Proximity partners of wild-type RAF1-TurboID versus GFP-TurboID in amino-acid-starved human cells

Wild-type RAF1, an upstream kinase of MEK and ERK, was fused to the biotin ligase TurboID and expressed under doxycycline control at close to endogenous levels in human cultured cells. The cells were deprived of amino acids for 30 minutes, a treatment that shuts down mTORC1 signalling, and then pulsed with biotin. Streptavidin-captured proteins were compared with those from GFP-TurboID cells under the same starvation.

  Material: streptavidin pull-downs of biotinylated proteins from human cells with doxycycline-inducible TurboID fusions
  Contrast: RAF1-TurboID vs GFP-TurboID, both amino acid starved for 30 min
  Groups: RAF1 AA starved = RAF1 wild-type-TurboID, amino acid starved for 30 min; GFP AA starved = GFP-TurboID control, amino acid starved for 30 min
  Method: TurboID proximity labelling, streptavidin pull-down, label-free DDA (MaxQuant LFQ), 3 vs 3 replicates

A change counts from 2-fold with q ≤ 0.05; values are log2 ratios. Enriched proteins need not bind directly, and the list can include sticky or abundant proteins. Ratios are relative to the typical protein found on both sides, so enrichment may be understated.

Of 2487 proteins tested, 40 were enriched.

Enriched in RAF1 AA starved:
  RAF1	+3.9, 3/3 agree, q=0.0004
  YWHAH	+2.9, 3/3 agree, q=0.0004
  CDC37	+2.9, 3/3 agree, q=0.0004
  AIP	+2.8, 3/3 agree, q=0.02
  YWHAB	+2.6, 3/3 agree, q=0.0004
  YEATS2	+2.2, 3/3 agree, q=0.01
  YWHAE	+2.1, 3/3 agree, q=0.001
  YWHAZ	+2.1, 3/3 agree, q=0.001
  TTC4	+2.1, 3/3 agree, q=0.001
  MAP2K2	+2.0, 3/3 agree, q=0.0008
  USP11	+1.9, 3/3 agree, q=0.03
  YWHAG	+1.8, 3/3 agree, q=0.005
  MAP2K1	+1.8, 3/3 agree, q=0.02
  LYPLA2	+1.7, 3/3 agree, q=0.01
  MRPS28	+1.7, 3/3 agree, q=0.03
  MRPS26	+1.7, 3/3 agree, q=0.02
  FKBP4	+1.7, 3/3 agree, q=0.001
  STAT2	+1.6, 3/3 agree, q=0.003
  MRPS25	+1.5, 3/3 agree, q=0.02
  PTCD3	+1.5, 3/3 agree, q=0.02
  MRPS23	+1.4, 3/3 agree, q=0.03
  DNAJC12	+1.4, 3/3 agree, q=0.03
  HIP1R	+1.3, 3/3 agree, q=0.006
  DENND4C	+1.3, 3/3 agree, q=0.006
  TTC1	+1.2, 3/3 agree, q=0.006
  MRPS6	+1.2, 3/3 agree, q=0.03
  DYNC2H1	+1.1, 3/3 agree, q=0.02
  UBA6	+1.1, 3/3 agree, q=0.02
  NISCH	+1.1, 3/3 agree, q=0.03
  GOLGA3	+1.1, 3/3 agree, q=0.04
  PRORP	+1.1, 3/3 agree, q=0.04
  TADA3	+1.1, 3/3 agree, q=0.03
  MAPRE1	+1.1, 3/3 agree, q=0.009
  RPAP3	+1.1, 3/3 agree, q=0.02
  MRPS22	+1.1, 3/3 agree, q=0.02
  ABRAXAS2	+1.1, 3/3 agree, q=0.02
  FTSJ1	+1.0, 3/3 agree, q=0.03
  IFT172	+1.0, 3/3 agree, q=0.03

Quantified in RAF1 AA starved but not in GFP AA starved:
  PREP	3/3 replicates
  REXO2	3/3 replicates

The top of the list is dominated by 14-3-3 isoforms, MEK1/2 and HSP90 co-chaperones (CDC37, AIP, TTC4, FKBP4), the classic RAF regulatory machinery. Mitochondrial small ribosomal subunit proteins again appear at moderate enrichment.